Title: Ribosome-associated proteins in mouse hearts after aortic constriction versus sham surgery

HA-tagged ribosomes were pulled down from the hearts of RiboTag mice four weeks after transverse aortic constriction or sham surgery. Constriction of the aorta imposes pressure overload and leads to cardiac hypertrophy, a state of increased protein synthesis. Comparing the two pull-downs shows how ribosome composition and ribosome-bound proteins shift with hypertrophy.

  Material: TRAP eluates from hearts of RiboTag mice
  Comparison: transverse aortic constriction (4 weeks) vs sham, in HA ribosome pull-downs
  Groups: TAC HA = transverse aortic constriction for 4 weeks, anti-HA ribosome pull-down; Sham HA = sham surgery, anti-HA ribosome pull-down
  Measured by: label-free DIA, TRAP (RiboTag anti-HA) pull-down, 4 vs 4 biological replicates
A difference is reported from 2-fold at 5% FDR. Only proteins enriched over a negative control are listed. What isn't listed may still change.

Of 1682 proteins compared, 51 were higher and 4 lower in “TAC HA” than in “Sham HA”.

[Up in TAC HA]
Large ribosomal subunit protein uL3 (Rpl3) [P27659]: 6.3x, 4/4 agree; Interferon-related developmental regulator 1 (Ifrd1) [P19182]: 4.7x, 4/4 agree; BUD13 homolog (Bud13) [Q8R149]: 3.9x, 4/4 agree; SWI/SNF-related matrix-associated actin-dependent regulator of chromatin subfamily A member 2 (Smarca2) [Q6DIC0]: 3.6x, 4/4 agree; EH domain-containing protein 4 (Ehd4) [Q9EQP2]: 3.4x, 4/4 agree; Large ribosomal subunit protein uL10 (Rplp0) [P14869]: 3x, 4/4 agree; FMR1-interacting protein NUFIP2 (Nufip2) [Q5F2E7]: 2.9x, 4/4 agree; Polyadenylate-binding protein 1 (Pabpc1) [P29341]: 2.8x, 4/4 agree; Fermitin family homolog 2 (Fermt2) [Q8CIB5]: 2.8x, 4/4 agree; Guanine nucleotide-binding protein-like 3 (Gnl3) [Q8CI11]: 2.7x, 4/4 agree; Small ribosomal subunit protein eS7 (Rps7) [P62082]: 2.6x, 4/4 agree; Unconventional myosin-Ic (Myo1c) [Q9WTI7]: 2.6x, 4/4 agree; Large ribosomal subunit protein P2 (Rplp2) [P99027]: 2.5x, 4/4 agree; Small ribosomal subunit protein eS17 (Rps17) [P63276]: 2.4x, 4/4 agree; Nucleolar protein 56 (Nop56) [Q9D6Z1]: 2.4x, 4/4 agree; Large ribosomal subunit protein eL21 (Rpl21) [O09167]: 2.4x, 4/4 agree; Large ribosomal subunit protein bL28m (Mrpl28) [Q9D1B9]: 2.3x, 4/4 agree; ATP-dependent RNA helicase DDX54 (Ddx54) [Q8K4L0]: 2.3x, 4/4 agree.
Small ribosomal subunit protein RACK1 (Rack1) [P68040]: 2.3x, 4/4 agree; RISC-loading complex subunit TARBP2 (Tarbp2) [P97473]: 2.2x, 4/4 agree; Lupus La protein homolog (Ssb) [P32067]: 2.2x, 4/4 agree; Protein argonaute-2 (Ago2) [Q8CJG0]: 2.2x, 4/4 agree; Nucleolar GTP-binding protein 2 (Gnl2) [Q99LH1]: 2.2x, 4/4 agree; Small ribosomal subunit protein uS17 (Rps11) [P62281]: 2.2x, 4/4 agree; Probable ATP-dependent RNA helicase DDX5 (Ddx5) [Q61656]: 2.2x, 4/4 agree; La-related protein 1 (Larp1) [Q6ZQ58]: 2.2x, 4/4 agree; Large ribosomal subunit protein eL31 (Rpl31) [P62900]: 2.2x, 4/4 agree; BAG family molecular chaperone regulator 2 (Bag2) [Q91YN9]: 2.2x, 4/4 agree; Small ribosomal subunit protein eS24 (Rps24) [P62849]: 2.1x, 4/4 agree; Large ribosomal subunit protein uL13 (Rpl13a) [P19253]: 2.1x, 4/4 agree; Regulator of nonsense transcripts 1 (Upf1) [Q9EPU0]: 2.1x, 4/4 agree; GATOR2 complex protein MIOS (Mios) [Q8VE19]: 2.1x, 4/4 agree; Small ribosomal subunit protein eS21 (Rps21) [Q9CQR2]: 2.1x, 4/4 agree; Small ribosomal subunit protein uS3 (Rps3) [P62908]: 2.1x, 4/4 agree; Protein unc-45 homolog B (Unc45b) [Q8CGY6]: 2.1x, 4/4 agree; Small ribosomal subunit protein uS2 (Rpsa) [P14206]: 2.1x, 4/4 agree.
Small ribosomal subunit protein uS10 (Rps20) [P60867]: 2.1x, 4/4 agree; Small ribosomal subunit protein uS9 (Rps16) [P14131]: 2.1x, 4/4 agree; Small ribosomal subunit protein uS4 (Rps9) [Q6ZWN5]: 2.1x, 4/4 agree; Small ribosomal subunit protein uS5 (Rps2) [P25444]: 2.1x, 4/4 agree; Large ribosomal subunit protein eL27 (Rpl27) [P61358]: 2.1x, 4/4 agree; Large ribosomal subunit protein eL18 (Rpl18) [P35980]: 2.1x, 4/4 agree; Small ribosomal subunit protein eS1 (Rps3a) [P97351]: 2.1x, 4/4 agree; Large ribosomal subunit protein eL28 (Rpl28) [P41105]: 2x, 4/4 agree; Small ribosomal subunit protein uS8 (Rps15a) [P62245]: 2x, 4/4 agree; Large ribosomal subunit protein uL2 (Rpl8) [P62918]: 2x, 4/4 agree; Large ribosomal subunit protein eL38 (Rpl38) [Q9JJI8]: 2x, 4/4 agree; Small ribosomal subunit protein eS12 (Rps12) [P63323]: 2x, 4/4 agree; SRSF protein kinase 3 (Srpk3) [Q9Z0G2]: 2x, 4/4 agree.

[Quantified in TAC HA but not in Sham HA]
Protein argonaute-1 (Ago1) [Q8CJG1]: 4/4 replicates; Replication factor C subunit 3 (Rfc3) [Q8R323]: 4/4 replicates.

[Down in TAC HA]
MICOS complex subunit Mic19 (Chchd3) [Q9CRB9]: 2.6x, 4/4 agree; NLR family member X1 (Nlrx1) [Q3TL44]: 2.3x, 4/4 agree; MICOS complex subunit Mic60 (Immt) [Q8CAQ8]: 2.2x, 4/4 agree; Sorting and assembly machinery component 50 homolog (Samm50) [Q8BGH2]: 2.1x, 4/4 agree.

RPL3 shows the largest increase, consistent with the known switch in stressed hearts from the cardiac-specific paralog RPL3L to canonical RPL3. Other higher proteins include RNA-binding and miRNA-pathway proteins (AGO1, AGO2, TARBP2, PABPC1, LARP1) and nucleolar biogenesis factors (NOP56, GNL2, GNL3, DDX54). Ribosomal proteins as a class are somewhat higher relative to background in the constriction pull-downs, so modest rises of individual ribosomal proteins may partly reflect greater ribosome recovery; the mitochondrial MICOS proteins that are lower are likely background binders.